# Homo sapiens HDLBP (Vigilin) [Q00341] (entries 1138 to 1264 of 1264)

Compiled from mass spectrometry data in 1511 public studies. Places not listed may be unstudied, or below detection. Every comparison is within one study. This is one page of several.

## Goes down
- 100 nM crenolanib vs DMSO control, in human MOLM-14 acute myeloid leukemia cells: 1.3× (n=3)
- 100 nM crenolanib vs DMSO control, in extracellular vesicles secreted by human MOLM-14 acute myeloid leukemia cells: 1.5× (n=3)
- 10 nM crenolanib plus 50 nM HPI-1 vs DMSO control, in extracellular vesicles secreted by human MOLM-14 acute myeloid leukemia cells: 1.5× (n=3)
- wheldone (1 µM, 24 h) vs DMSO, in human OV231 ovarian cancer cells: 1.9× (n=3)
- vvDD-IL2 vaccinia virus infection vs mock, in human PANC-1 pancreatic carcinoma cells: 1.3× (n=4)
- acinar cell carcinoma vs normal, in formalin-fixed paraffin-embedded pancreas tissue from people: 2.8× (n=9)
- pancreatoblastoma vs normal, in formalin-fixed paraffin-embedded pancreas tissue from people: 5.5× (n=9)
- pancreatic ductal adenocarcinoma vs normal, in formalin-fixed paraffin-embedded pancreas tissue from people: 4.2× (n=9)
- pancreatoblastoma vs acinar cell carcinoma, in formalin-fixed paraffin-embedded pancreas tissue from people: 1.9× (n=10)
- 500 nM brequinar (7 days) vs DMSO, in human PaTu-8902 pancreatic cancer cells: 1.5× (n=3)
- 5 uM brequinar (7 days) vs DMSO, in human PaTu-8902 pancreatic cancer cells: 2.4× (n=3)
- day 8 vs day 0 of neuronal induction, 2D culture, in human ReNcell neural stem cells differentiated into neurons: 1.4× (n=2)
- day 8 vs day 0 of neuronal induction, 3D culture, in human ReNcell neural stem cells differentiated into neurons: 1.3× (n=2)
- day 18 vs day 0 of neuronal induction, 3D culture, in human ReNcell neural stem cells differentiated into neurons: 1.4× (n=2)
- differentiation for 10 days vs undifferentiated, wild type, in human SH-SY5Y neuroblastoma cells: 1.6× (n=3)
- periprosthetic joint infection vs non-infectious arthroplasty failure, in sonicate fluid from arthroplasty components removed at revision surgery from people: 3.5× (n=24)
- FB23-2 (8 µM, 24 h) vs DMSO, in patient-derived SU-DIPGXIII diffuse midline glioma cells: 1.7× (n=3)
- oxaliplatin vs untreated, both with OGT knockdown, in human SW620 colorectal cancer cells: 1.9× (n=3)
- MVA infection (12 h) vs mock-infected (12 h), in PMA-differentiated human THP-1 macrophages: 1.3× (n=2)
- lytic reactivation vs latent, both UV-crosslinked, in XRNAX interphase extracts from KSHV-infected human TREx-BCBL1-RTA cells: 2.8× (n=2)
- 32 °C vs 37 °C in CPSF6 knockdown cells, in human U-2 OS osteosarcoma cells: 1.5× (n=4)
- H2O2 (60 min) vs untreated, in chromatin fraction of human U2OS cells: 1.8× (n=4)
- DON plus prostratin vs untreated, in human U937 promonocytic cells: 1.3× (n=3)
- 1 mM glyoxal (48 h) vs untreated, in primary human umbilical vein endothelial cells (HUVEC) cultured in vitro: 1.9× (n=4)
- reconditioning with whole blood vs decellularized, in tissue-engineered human veins: 1.5× (n=15)
- 100 mM ethanol for 48 h vs untreated, in human VL-17A cells (HepG2 derivative overexpressing alcohol dehydrogenase and CYP2E1): 1.6× (n=5)
- etoposide-resistant WERI-ETOR vs parental WERI-RB1, in human WERI-RB1 retinoblastoma cells: 2.4× (n=5)

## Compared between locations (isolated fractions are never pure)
- embryonal carcinoma cells vs foreskin fibroblasts, in Homo sapiens: 1.7× lower (n=3)
- anion exchange early peak vs protein extract, in guanidine-HCl extracts of thoracic aortic aneurysm tissue from patients: 4.7× higher (n=3)
- anion exchange late peak vs early peak, in guanidine-HCl extracts of thoracic aortic aneurysm tissue from patients: 5.7× lower (n=3)
- immune-enriched vs tumor-enriched cellular neighborhood, in archival FFPE triple-negative breast cancer tissue, laser-microdissected cellular neighborhoods: 1.7× lower (n=4)
- CAF secretome vs colorectal cancer cell secretome, in Homo sapiens culture medium: 1.4× higher (n=9)
- cancer-associated fibroblasts vs cancer cell lines, in Homo sapiens: 2.4× higher (n=3)
- nucleus vs cytosol, resting cells, in Homo sapiens CD4+ T cells: 2.7× lower (n=3)
- membrane/organelle fraction vs cytosol, resting cells, in Homo sapiens CD4+ T cells: 1.7× lower (n=3)
- supermeres vs extracellular vesicle pellet, 3D culture, in conditioned medium of human DiFi colorectal cancer cells: quantified only in EV pellet 3D (n=3)
- embryonic stem cells vs foreskin fibroblasts, in Homo sapiens: 2.5× lower (n=3)
- epithelium overlying fibroblastic foci vs IPF alveoli, in laser-capture microdissected formalin-fixed lung tissue from humans: 1.9× higher (n=11)
- fibroblasts vs embryonic stem cells, in Homo sapiens: 2.9× higher (n=3)
- fibroblastic foci vs IPF alveoli, in laser-capture microdissected formalin-fixed lung tissue from humans: 6.7× higher (n=12)
- fibroblasts vs iPSCs, in Homo sapiens: 2.2× higher (n=3)
- foreskin fibroblasts vs H9 embryonic stem cells, in Homo sapiens: 2.1× higher (n=3)
- foreskin fibroblasts vs HS980 embryonic stem cells, in Homo sapiens: 2× higher (n=3)
- plasma membrane vs crude membrane in hCMEC/D3 cells, in Homo sapiens hCMEC/D3 cells: 1.7× lower (n=3)
- plasma membrane vs whole cell lysate, in Homo sapiens HEK293 cells: 6× lower (n=3)
- microsomes vs cell lysate, in human HEK293T cells expressing cleavable epitope-tagged REEP5: 1.8× lower (n=3)
- microsomes vs cell lysate, in human HEK293T cells expressing cleavable epitope-tagged SEC61b: 2.5× lower (n=3)
- HepG2 cells vs PH5CH hepatocytes, in Homo sapiens: 1.9× higher (n=3)
- HT-29 cells vs iPSCs, in Homo sapiens: 1.4× higher (n=3)
- Huh-7 Lunet hepatoma cells vs HEK293 cells, in Homo sapiens: 1.6× higher (n=4)
- HUVECs vs iPSCs, in Homo sapiens: 2.3× higher (n=3)
- KURAMOCHI vs OVSAHO cells, in Homo sapiens: 1.7× higher (n=6)
- KURAMOCHI vs NIHOVCAR3 cells, in Homo sapiens: 2.4× higher (n=6)
- liver sinusoidal endothelial cells vs hepatocytes, in Homo sapiens: 1.8× lower (n=3)
- low-density vs normal-density neutrophils, both from G-CSF-treated donors, in Homo sapiens: 3.7× higher (n=6)
- MoVes vs small EVs, in extracellular vesicles from human MDA-MB-231 breast cancer cells: 1.5× lower (n=3)
- monocytes vs CD8+ T cells, in Homo sapiens: 3.3× higher (n=4)
- nucleus vs whole cell input, in human neural stem cells: 1.5× lower (n=4)
- nucleus vs cytosol, in human neural stem cells: 1.8× lower (n=4)
- islets vs exocrine tissue, non-pregnant, in Homo sapiens: 2.4× lower (n=6)
- PC3 vs 22RV1 cells, both vehicle controls in full medium, in Homo sapiens: 3.4× higher (n=2)
- RKO cells vs iPSCs, in Homo sapiens: 1.4× lower (n=3)
- RS4;11 B-ALL cells vs EBV B lymphoblastoid cells, in Homo sapiens cell surface: 2.2× lower (n=3)
- SCC-25 cells vs HSC-6 cells, in Homo sapiens: 1.7× higher (n=3)
- small membrane-bound remnants vs cell lysate, in human SW480 colorectal cancer cells: 1.7× lower (n=3)
- small membrane-bound remnants vs cell lysate, in human SW620 colorectal cancer cells: 1.6× lower (n=3)
- extruded nanovesicles vs whole cell lysate, in Homo sapiens trophectoderm stem cells: 2.3× lower (n=5)
- extracellular vesicles vs whole cell lysate, in Homo sapiens trophectoderm stem cells: 3.1× lower (n=6)

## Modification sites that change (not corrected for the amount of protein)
- K179 acetylation (Q00341): HDAC3 knockout with catalytically inactive HDAC3 vs wild type, in human HAP1 cells: 1.3× lower (n=3)
- K207 acetylation (Q00341): HDAC3 knockout with catalytically inactive HDAC3 vs wild type, in human HAP1 cells: 1.5× lower (n=3)
- K494 acetylation (Q00341): HDAC3 knockout with catalytically inactive HDAC3 vs wild type, in human HAP1 cells: 1.3× lower (n=3)
- S11 phosphorylation (Q00341): 10% serum (10 min) vs untreated, in human BT-474 cells: 1.9× lower (n=4)
- S11 phosphorylation (Q00341): 10% serum (10 min) vs untreated, in human cardiac myocytes (HCM) in culture: 1.7× lower (n=4)
- S11 phosphorylation (Q00341): 10% serum (10 min) vs untreated, in human DLD-1 cells: 1.9× lower (n=4)
- S1223 phosphorylation (Q00341): vvDD-IL2 vaccinia virus infection vs mock, in human PANC-1 pancreatic carcinoma cells: 3.8× higher (n=4)
- S1237 phosphorylation (Q00341): MRTX1257 (72 h) vs DMSO, in human SW837 colorectal cancer cells: 1.3× lower (n=4)
- S1245 phosphorylation (Q00341): okadaic acid vs untreated, in human retinal pigment epithelial cells: 14× higher (n=3)
- S1252 phosphorylation (Q00341): 10% serum (10 min) vs untreated, in human ML-1 cells: 3.2× higher (n=4)
- S1252 phosphorylation (Q00341): okadaic acid vs untreated, in human retinal pigment epithelial cells: 4.5× higher (n=3)
- S152 phosphorylation (Q00341): USP7 inhibitor (4 h) vs untreated, in human retinal pigment epithelial cells: 1.9× higher (n=2)
- S152 phosphorylation (Q00341): okadaic acid vs untreated, in human retinal pigment epithelial cells: 1.4× higher (n=3)
- S31 phosphorylation (Q00341): CT45 siRNA vs control siRNA, untreated, in human 59M ovarian cancer cells: 1.5× lower (n=4)
- S31 phosphorylation (Q00341): osimertinib-resistant AZR3 vs sensitive parental, both treated with 50 nM osimertinib for 1 h, in human H1975 lung adenocarcinoma cells: 1.9× lower (n=3)
- S31 phosphorylation (Q00341): osimertinib-resistant AZR4 vs sensitive parental, both treated with 50 nM osimertinib for 1 h, in human H1975 lung adenocarcinoma cells: 1.8× lower (n=3)
- S31 phosphorylation (Q00341): cisplatin for 24 h vs untreated, V5 control cells, in human OVCAR5 ovarian cancer cells: 1.7× lower (n=4)
- S31 phosphorylation (Q00341): cisplatin for 24 h vs untreated, V5-CT45 cells, in human OVCAR5 ovarian cancer cells: 2× lower (n=4)
- S31 phosphorylation (Q00341): kinase-dead DYRK1A(K188R)-SFB vs wild-type DYRK1A-SFB overexpression, in human RPE-1 retinal pigment epithelial cells: 4.4× lower (n=4)
- S31 phosphorylation (Q00341): 8 days vs 0 min of differentiation, in human pluripotent stem cells differentiating into cerebral organoids: 1.3× lower (n=4)
- S31 phosphorylation (Q00341): additional 10% serum (10 min) vs untreated, in human SU-DHL-4 cells: 2.7× higher (n=4)
- S35 phosphorylation (Q00341): DYRK1B-SFB overexpression (doxycycline, 36 h) vs DYRK1B control line, in human RPE1 epithelial cells: 1.4× lower (n=2)
- S363 phosphorylation (Q00341): 10% serum (10 min) vs untreated, in human cardiac myocytes (HCM) in culture: 15× lower (n=4)
- S363 phosphorylation (Q00341): 10% serum (10 min) vs untreated, in human ML-1 cells: 3.6× lower (n=4)
- S468 phosphorylation (Q00341): 30 min anti-IgM stimulation vs unstimulated, both with DMSO solvent, in human BL-2 Burkitt lymphoma cells: 2.1× higher (n=2)
- S667 phosphorylation (Q00341): 30 min anti-IgM stimulation vs unstimulated, both with DMSO solvent, in human BL-2 Burkitt lymphoma cells: 4.4× higher (n=2)
- S667 phosphorylation (Q00341): vvDD-IL2 vaccinia virus infection vs mock, in human PANC-1 pancreatic carcinoma cells: 1.5× lower (n=4)
- S667 phosphorylation (Q00341): DYRK1A(WT)-SFB overexpression vs parental, in human RPE-1 retinal pigment epithelial cells: 1.4× higher (n=4)
- S667 phosphorylation (Q00341): kinase-dead DYRK1A(K188R)-SFB vs wild-type DYRK1A-SFB overexpression, in human RPE-1 retinal pigment epithelial cells: 1.5× lower (n=4)
- S756 phosphorylation (Q00341): MRTX1257 (24 h) vs DMSO, in human MIA PaCa-2 pancreatic cancer cells: 1.3× lower (n=4)
- S756 phosphorylation (Q00341): vvDD-IL2 vaccinia virus infection vs mock, in human PANC-1 pancreatic carcinoma cells: 1.9× lower (n=4)
- S840 phosphorylation (Q00341): vvDD-IL2 vaccinia virus infection vs mock, in human PANC-1 pancreatic carcinoma cells: 2.3× higher (n=4)
- S904 phosphorylation (Q00341): 30 min anti-IgM stimulation vs unstimulated, both with DMSO solvent, in human BL-2 Burkitt lymphoma cells: 1.8× higher (n=2)
- S904 phosphorylation (Q00341): 10% serum (10 min) vs untreated, in human cardiac myocytes (HCM) in culture: 1.9× higher (n=4)
- S904 phosphorylation (Q00341): 10% serum (10 min) vs untreated, in human HaCaT cells: 8.1× higher (n=4)
- S904 phosphorylation (Q00341): 10% serum (10 min) vs untreated, in human ML-1 cells: 2.6× higher (n=4)
- S904 phosphorylation (Q00341): cisplatin for 24 h vs untreated, V5 control cells, in human OVCAR5 ovarian cancer cells: 2.1× lower (n=4)
- S904 phosphorylation (Q00341): cisplatin for 24 h vs untreated, V5-CT45 cells, in human OVCAR5 ovarian cancer cells: 2.7× lower (n=4)
- S904 phosphorylation (Q00341): USP7 inhibitor (2 h) vs untreated, in human retinal pigment epithelial cells: 2× higher (n=3)
- S904 phosphorylation (Q00341): USP7 inhibitor (4 h) vs untreated, in human retinal pigment epithelial cells: 2× higher (n=2)
- S904 phosphorylation (Q00341): okadaic acid vs untreated, in human retinal pigment epithelial cells: 3.3× higher (n=3)
- S904 phosphorylation (Q00341): DYRK1B-SFB overexpression (doxycycline, 36 h) vs DYRK1B control line, in human RPE1 epithelial cells: 2.1× higher (n=2)
- S944 phosphorylation (Q00341): MRTX1257 (72 h) vs DMSO, in human NCI-H358 lung cancer cells: 1.6× lower (n=4)
- S944 phosphorylation (Q00341): cisplatin for 24 h vs untreated, V5 control cells, in human OVCAR5 ovarian cancer cells: 1.7× lower (n=4)
- S944 phosphorylation (Q00341): cisplatin for 24 h vs untreated, V5-CT45 cells, in human OVCAR5 ovarian cancer cells: 1.8× lower (n=4)
- S944 phosphorylation (Q00341): vvDD-IL2 vaccinia virus infection vs mock, in human PANC-1 pancreatic carcinoma cells: 1.4× lower (n=4)
- S944 phosphorylation (Q00341): DYRK1B-SFB overexpression (doxycycline, 36 h) vs DYRK1B control line, in human RPE1 epithelial cells: 2.1× lower (n=2)
- S944 phosphorylation (Q00341): DYRK1A(WT)-SFB overexpression vs parental, in human RPE-1 retinal pigment epithelial cells: 1.4× lower (n=4)
- S944 phosphorylation (Q00341): kinase-dead DYRK1A(K188R)-SFB vs wild-type DYRK1A-SFB overexpression, in human RPE-1 retinal pigment epithelial cells: 1.4× higher (n=4)
- S944 phosphorylation (Q00341): 4 days vs 0 min of differentiation, in human pluripotent stem cells differentiating into cerebral organoids: 2.2× lower (n=4)
- S944 phosphorylation (Q00341): 8 days vs 0 min of differentiation, in human pluripotent stem cells differentiating into cerebral organoids: 2.3× lower (n=4)
- S944 phosphorylation (Q00341): MRTX1257 (24 h) vs DMSO, in human SW837 colorectal cancer cells: 1.4× lower (n=4)
- S944 phosphorylation (Q00341): MRTX1257 (72 h) vs DMSO, in human SW837 colorectal cancer cells: 2× lower (n=4)
- S944 phosphorylation (Q00341): hypoxia and glucose deprivation vs normoxia and glucose-replete, in human T24 bladder cancer cells: 2.1× lower (n=3)
- T28 phosphorylation (Q00341): okadaic acid vs untreated, in human retinal pigment epithelial cells: 1.4× higher (n=3)
- T28 phosphorylation (Q00341): differentiated adipocytes (solvent) vs preadipocytes, in differentiated human SGBS adipocytes at day 12 vs human SGBS preadipocytes: 5× lower (n=4)
- Y437 phosphorylation (Q00341): pancreatic tumor vs non-tumor tissue, in human pancreatic tissue: 2.6× lower (n=15)
- Y582 phosphotyrosine (Q00341): pirtobrutinib vs DMSO in wild-type BTK cells, in human TMD8 lymphoma cells expressing BTK: 1.7× lower (n=2)
- Y582 phosphotyrosine (Q00341): pirtobrutinib vs DMSO in BTK L528W cells, in human TMD8 lymphoma cells expressing BTK: 1.8× lower (n=3)